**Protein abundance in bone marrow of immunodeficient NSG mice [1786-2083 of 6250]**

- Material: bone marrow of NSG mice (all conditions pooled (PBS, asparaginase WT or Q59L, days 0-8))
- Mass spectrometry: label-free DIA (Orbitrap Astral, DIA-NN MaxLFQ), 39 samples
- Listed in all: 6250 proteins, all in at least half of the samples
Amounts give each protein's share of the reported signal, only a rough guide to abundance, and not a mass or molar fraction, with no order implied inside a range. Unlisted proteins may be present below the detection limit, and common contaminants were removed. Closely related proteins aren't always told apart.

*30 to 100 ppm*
- Acin1, Apoptotic chromatin condensation inducer in the nucleus
- Acy1, Aminoacylase-1
- Add2, Beta-adducin
- Add3, Gamma-adducin
- Agfg1, Arf-GAP domain and FG repeat-containing protein 1
- Ago1, Protein argonaute-1
- Akr1c13, Aldo-keto reductase family 1 member C13
- Alas2, 5-aminolevulinate synthase, erythroid-specific, mitochondrial
- Alyref, THO complex subunit 4
- Ampd3, AMP deaminase 3
- Ankfy1, Rabankyrin-5
- Apoc1, Apolipoprotein C-I
- Aqr, RNA helicase aquarius
- Arfgef2, Brefeldin A-inhibited guanine nucleotide-exchange protein 2
- Arhgap17, Rho GTPase-activating protein 17
- Arhgap25, Rho GTPase-activating protein 25
- Arhgef6, Rho guanine nucleotide exchange factor 6
- Arid2, AT-rich interactive domain-containing protein 2
- Arl2, ADP-ribosylation factor-like protein 2
- Arl3, ADP-ribosylation factor-like protein 3
- Arl8a, ADP-ribosylation factor-like protein 8A
- Asrgl1, Isoaspartyl peptidase/L-asparaginase
- Atg3, Ubiquitin-like-conjugating enzyme ATG3
- Atp6ap1, V-type proton ATPase subunit S1
- Atp6v0d1, V-type proton ATPase subunit d 1
- Bag2, BAG family molecular chaperone regulator 2
- Baz1b, Tyrosine-protein kinase BAZ1B
- Bnip1, Vesicle transport protein SEC20
- Bola1, BolA-like protein 1
- Bpnt1, 3'(2'),5'-bisphosphate nucleotidase 1
- C7, Complement component C7
- Carm1, Histone-arginine methyltransferase CARM1
- Carnmt1, Carnosine N-methyltransferase
- Casp1, Caspase-1
- Casp8, Caspase-8
- Cbr3, Carbonyl reductase [NADPH] 3
- Cc2d1b, Coiled-coil and C2 domain-containing protein 1B
- Ccdc22, Coiled-coil domain-containing protein 22
- Ccdc93, Coiled-coil domain-containing protein 93
- Cd36, Platelet glycoprotein 4
- Cd47, Leukocyte surface antigen CD47
- Cd48, CD48 antigen
- Cdk9, Cyclin-dependent kinase 9
- Chit1, Chitotriosidase-1
- Cisd1, CDGSH iron-sulfur domain-containing protein 1
- Ckap5, Cytoskeleton-associated protein 5
- Cluh, Clustered mitochondria protein homolog
- Cnn3, Calponin-3
- Cnot3, CCR4-NOT transcription complex subunit 3
- Coa3, Cytochrome c oxidase assembly factor 3 homolog, mitochondrial
- Col12a1, Collagen alpha-1(XII) chain
- Col6a2, Collagen alpha-2(VI) chain
- Cops3, COP9 signalosome complex subunit 3
- Cops6, COP9 signalosome complex subunit 6
- Coq8a, Atypical kinase COQ8A, mitochondrial
- Cox6c, Cytochrome c oxidase subunit 6C
- Cpsf1, Cleavage and polyadenylation specificity factor subunit 1
- Crk, Adapter molecule crk
- Crlf3, Cytokine receptor-like factor 3
- Crnkl1, Crooked neck-like protein 1
- Cstdc5, Cystatin domain containing 5
- Ctr9, RNA polymerase-associated protein CTR9 homolog
- Cul2, Cullin-2
- Cul5, Cullin-5
- Cyb5b, Cytochrome b5 type B
- Cyp4b1, Cytochrome P450 4B1
- Cyth2, Cytohesin-2
- Czib, CXXC motif containing zinc binding protein
- Daam1, Disheveled-associated activator of morphogenesis 1
- Dap3, Small ribosomal subunit protein mS29
- Dctn3, Dynactin subunit 3
- Ddah2, Putative hydrolase DDAH2
- Dhrs4, Dehydrogenase/reductase SDR family member 4
- Dkc1, H/ACA ribonucleoprotein complex subunit DKC1
- Dld, Dihydrolipoyl dehydrogenase, mitochondrial
- Dmtn, Dematin
- Dnaja3, DnaJ homolog subfamily A member 3, mitochondrial
- Dock9, Dedicator of cytokinesis protein 9
- Dok3, Docking protein 3
- Dpm1, Dolichol-phosphate mannosyltransferase subunit 1
- Edc4, Enhancer of mRNA-decapping protein 4
- Eea1, Early endosome antigen 1
- Eef1e1, Eukaryotic translation elongation factor 1 epsilon-1
- Eif2b5, Translation initiation factor eIF2B subunit epsilon
- Elac2, Zinc phosphodiesterase ELAC protein 2
- Emc4, ER membrane protein complex subunit 4
- Entpd1, Ectonucleoside triphosphate diphosphohydrolase 1
- Exoc3, Exocyst complex component 3
- Exoc7, Exocyst complex component 7
- Exosc10, Exosome complex component 10
- F10, Coagulation factor X
- F11r, Junctional adhesion molecule A
- Faf1, FAS-associated factor 1
- Fam50a, Protein FAM50A
- Far1, Fatty acyl-CoA reductase 1
- Fbxl22, F-box and leucine-rich protein 22
- Fdxr, NADPH:adrenodoxin oxidoreductase, mitochondrial
- Fgr, Tyrosine-protein kinase Fgr
- Fhod3, FH1/FH2 domain-containing protein 3
- Fis1, Mitochondrial fission 1 protein
- Fn3k, Fructosamine-3-kinase
- Fnbp1, Formin-binding protein 1
- Fryl, FRY like transcription coactivator
- Fyb1, FYN-binding protein 1
- Gaa, Lysosomal alpha-glucosidase
- Galt, Galactose-1-phosphate uridylyltransferase
- Gar1, H/ACA ribonucleoprotein complex subunit 1
- Gbp7, Guanylate-binding protein 7
- Gcdh, Glutaryl-CoA dehydrogenase, mitochondrial
- Gmds, GDP-mannose 4,6 dehydratase
- Gne, Bifunctional UDP-N-acetylglucosamine 2-epimerase/N-acetylmannosamine kinase
- Gnpat, Dihydroxyacetone phosphate acyltransferase
- Guk1, Guanylate kinase
- Hagh, Hydroxyacylglutathione hydrolase, mitochondrial
- Hars2, Histidine--tRNA ligase, mitochondrial
- Hdac6, Protein deacetylase HDAC6
- Hectd1, E3 ubiquitin-protein ligase HECTD1
- Hmgcs2, Hydroxymethylglutaryl-CoA synthase, mitochondrial
- Hp1bp3, Heterochromatin protein 1-binding protein 3
- Hsd17b8, (3R)-3-hydroxyacyl-CoA dehydrogenase
- Hsdl2, Hydroxysteroid dehydrogenase-like protein 2
- Hvcn1, Voltage-gated hydrogen channel 1
- Ifrd2, Interferon-related developmental regulator 2
- Ikbkg, NF-kappa-B essential modulator
- Impdh1, Inosine-5'-monophosphate dehydrogenase 1
- Inhca, Inhibitor of carbonic anhydrase
- Isg20, Interferon-stimulated gene 20 kDa protein
- Kgd4, Alpha-ketoglutarate dehydrogenase component 4
- Kif15, Kinesin-like protein KIF15
- Klc2, Kinesin light chain 2
- Kpna2, Importin subunit alpha-1
- Lancl2, LanC-like protein 2
- Lap3, Cytosol aminopeptidase
- Larp4b, La-related protein 4B
- Ldah, Lipid droplet-associated hydrolase
- Lima1, LIM domain and actin-binding protein 1
- Lrrfip1, Leucine-rich repeat flightless-interacting protein 1
- Lsm2, U6 snRNA-associated Sm-like protein LSm2
- Lsm6, U6 snRNA-associated Sm-like protein LSm6
- Luc7l3, Luc7-like protein 3
- Map2k1, Dual specificity mitogen-activated protein kinase kinase 1
- Mdp1, Magnesium-dependent phosphatase 1
- Mgam, Sucrase-isomaltase, intestinal
- Mov10, Putative helicase MOV-10
- Mrpl58, Large ribosomal subunit protein mL62
- Msh6, DNA mismatch repair protein Msh6
- Myo1b, Unconventional myosin-Ib
- Myo1e, Unconventional myosin-Ie
- Myo7a, Unconventional myosin-VIIa
- Naa25, N-alpha-acetyltransferase 25, NatB auxiliary subunit
- Nadk, NAD kinase
- Ncam1, Neural cell adhesion molecule 1
- Ncapg, Non-SMC condensin I complex, subunit G
- Ncln, BOS complex subunit NCLN
- Ndufb4, NADH dehydrogenase [ubiquinone] 1 beta subcomplex subunit 4
- Ndufb7, NADH dehydrogenase [ubiquinone] 1 beta subcomplex subunit 7
- Ndufb8, NADH dehydrogenase [ubiquinone] 1 beta subcomplex subunit 8, mitochondrial
- Ndufc2, NADH dehydrogenase [ubiquinone] 1 subunit C2
- Neu1, Sialidase-1
- Nfu1, NFU1 iron-sulfur cluster scaffold homolog, mitochondrial
- Nif3l1, NIF3-like protein 1
- Nit2, Omega-amidase NIT2
- Nln, Neurolysin, mitochondrial
- Nmi, N-myc-interactor
- Noc4l, Nucleolar complex protein 4 homolog
- Nsfl1c, NSFL1 cofactor p47
- Nt5dc2, 5'-nucleotidase domain containing 2
- Nudt3, Diphosphoinositol polyphosphate phosphohydrolase 1
- Nup210, Nuclear pore membrane glycoprotein 210
- Nup50, Nuclear pore complex protein Nup50
- Ogt, UDP-N-acetylglucosamine--peptide N-acetylglucosaminyltransferase 110 kDa subunit
- Opa1, Dynamin-like GTPase OPA1, mitochondrial
- Osgep, tRNA N6-adenosine threonylcarbamoyltransferase
- Oxsr1, Serine/threonine-protein kinase OSR1
- P10404, MLV-related proviral Env polyprotein
- P2rx4, P2X purinoceptor 4
- Padi2, Protein-arginine deiminase type-2
- Pcca, Propionyl-CoA carboxylase alpha chain, mitochondrial
- Pcyox1, Prenylcysteine oxidase 1
- Pdap1, 28 kDa heat- and acid-stable phosphoprotein
- Pdcl3, Phosducin-like protein 3
- Pdhx, Pyruvate dehydrogenase protein X component, mitochondrial
- Pdlim7, PDZ and LIM domain protein 7
- Pds5b, Sister chromatid cohesion protein PDS5 homolog B
- Pea15, Astrocytic phosphoprotein PEA-15
- Pepd, Xaa-Pro dipeptidase
- Pfdn1, Prefoldin subunit 1
- Pgam5, Serine/threonine-protein phosphatase PGAM5, mitochondrial
- Pgk2, Phosphoglycerate kinase 2
- Pgrmc2, Membrane-associated progesterone receptor component 2
- Phkb, Phosphorylase b kinase regulatory subunit beta
- Phospho1, Phosphoethanolamine/phosphocholine phosphatase
- Pigs, GPI-anchor transamidase component PIGS
- Pik3r1, Phosphatidylinositol 3-kinase regulatory subunit alpha
- Pin1, Peptidyl-prolyl cis-trans isomerase NIMA-interacting 1
- Pin4, Peptidyl-prolyl cis-trans isomerase NIMA-interacting 4
- Pitpnb, Phosphatidylinositol transfer protein beta isoform
- Pkn1, Serine/threonine-protein kinase N1
- Pla2g4a, Cytosolic phospholipase A2
- Plcb2, 1-phosphatidylinositol 4,5-bisphosphate phosphodiesterase beta-2
- Plxnc1, Plexin-C1
- Pold1, DNA polymerase delta catalytic subunit
- Polr2a, DNA-directed RNA polymerase II subunit RPB1
- Polr2b, DNA-directed RNA polymerase II subunit RPB2
- Pon3, Serum paraoxonase/lactonase 3
- Ppp6c, Serine/threonine-protein phosphatase 6 catalytic subunit
- Prkar1a, cAMP-dependent protein kinase type I-alpha regulatory subunit
- Prorsd1, Prolyl-tRNA synthetase associated domain-containing protein 1
- Prpf3, U4/U6 small nuclear ribonucleoprotein Prp3
- Prpf31, U4/U6 small nuclear ribonucleoprotein Prp31
- Prpf4, U4/U6 small nuclear ribonucleoprotein Prp4
- Prpsap1, Phosphoribosyl pyrophosphate synthase-associated protein 1
- Prxl2a, Peroxiredoxin-like 2A
- Prxl2b, Prostamide/prostaglandin F synthase
- Psmd4, 26S proteasome non-ATPase regulatory subunit 4
- Psmg2, Proteasome assembly chaperone 2
- Ptgr3, Prostaglandin reductase-3
- Ptp4a2, Protein tyrosine phosphatase type IVA 2
- Ptpn7, Tyrosine-protein phosphatase non-receptor type 7
- Ptrh2, Peptidyl-tRNA hydrolase 2, mitochondrial
- Purb, Transcriptional regulator protein Pur-beta
- Pycr3, Pyrroline-5-carboxylate reductase 3
- Qki, KH domain-containing RNA-binding protein QKI
- Rab3il1, Guanine nucleotide exchange factor for Rab-3A
- Rad21, Double-strand-break repair protein rad21 homolog
- Rala, Ras-related protein Ral-A
- Rap1a, Ras-related protein Rap-1A
- Rbm14, RNA-binding protein 14
- Rbm17, Splicing factor 45
- Rbpms2, RNA-binding protein with multiple splicing 2
- Rcor1, REST corepressor 1
- Rfc2, Replication factor C subunit 2
- Rfc4, Replication factor C subunit 4
- Rgs10, Regulator of G-protein signaling 10
- Rigi, Antiviral innate immune response receptor RIG-I
- Ripk3, Receptor-interacting serine/threonine-protein kinase 3
- Rlig1, RNA ligase 1
- Rpa3, Replication protein A 14 kDa subunit
- Rpe, Ribulose-phosphate 3-epimerase
- Rragc, Ras-related GTP-binding protein C
- Rrm2, Ribonucleoside-diphosphate reductase subunit M2
- RtcA, RNA 3'-terminal phosphate cyclase
- RTRAF, RNA transcription, translation and transport factor protein
- Scamp3, Secretory carrier-associated membrane protein 3
- Sec23ip, SEC23-interacting protein
- Sephs1, Selenide, water dikinase 1
- Septin6, Septin-6
- Serpinc1, Antithrombin-III
- Sgta, Small glutamine-rich tetratricopeptide repeat-containing protein alpha
- Sh3kbp1, SH3 domain-containing kinase-binding protein 1
- Slc28a1, Sodium/nucleoside cotransporter 1
- Slc38a3, Sodium-coupled neutral amino acid transporter 3
- Slfn14, Protein SLFN14
- Smap1, Stromal membrane-associated protein 1
- Smchd1, Structural maintenance of chromosomes flexible hinge domain-containing protein 1
- Smg1, Serine/threonine-protein kinase SMG1
- Snap23, Synaptosomal-associated protein 23
- Snrpb2, U2 small nuclear ribonucleoprotein B''
- Snx12, Sorting nexin-12
- Spryd4, SPRY domain-containing protein 4
- Srp54, Signal recognition particle subunit SRP54
- Ssrp1, FACT complex subunit SSRP1
- Stat5a, Signal transducer and activator of transcription 5A
- Stat5b, Signal transducer and activator of transcription 5B
- Stim1, Stromal interaction molecule 1
- Stk3, Serine/threonine-protein kinase 3
- Stxbp3, Syntaxin-binding protein 3
- Tars3, Threonine--tRNA ligase 2, cytoplasmic
- Tbc1d13, TBC1 domain family member 13
- Tcirg1, V-type proton ATPase subunit a
- Thoc2, THO complex subunit 2
- Timm44, Mitochondrial import inner membrane translocase subunit TIM44
- Timp3, Metalloproteinase inhibitor 3
- Tmed5, Transmembrane emp24 domain-containing protein 5
- Tmem11, Transmembrane protein 11, mitochondrial
- Tnfaip2, Tumor necrosis factor alpha-induced protein 2
- Tollip, Toll-interacting protein
- Tor1aip1, Torsin-1A-interacting protein 1
- Tsnax, Translin-associated protein X
- U2af1, Splicing factor U2AF 35 kDa subunit
- Uba5, Ubiquitin-like modifier-activating enzyme 5
- Ube2l6, Ubiquitin/ISG15-conjugating enzyme E2 L6
- Ube2r2, Ubiquitin-conjugating enzyme E2 R2
- Ufd1, Ubiquitin recognition factor in ER-associated degradation protein 1
- Ufl1, E3 UFM1-protein ligase 1
- Ugt1a6, UDP-glucuronosyltransferase 1A6
- Uqcr10, Cytochrome b-c1 complex subunit 9
- Uqcrb, Cytochrome b-c1 complex subunit 7
- Ush1c, Harmonin
- Usp39, Ubiquitin carboxyl-terminal hydrolase 39
- Usp4, Ubiquitin carboxyl-terminal hydrolase 4
- Vbp1, Prefoldin subunit 3
- Vps29, Vacuolar protein sorting-associated protein 29
- Wdr26, WD repeat-containing protein 26
- Wdr36, WD repeat domain 36
- Wdr7, WD repeat-containing protein 7
- Xpo5, Exportin-5
- Zcchc8, Zinc finger CCHC domain-containing protein 8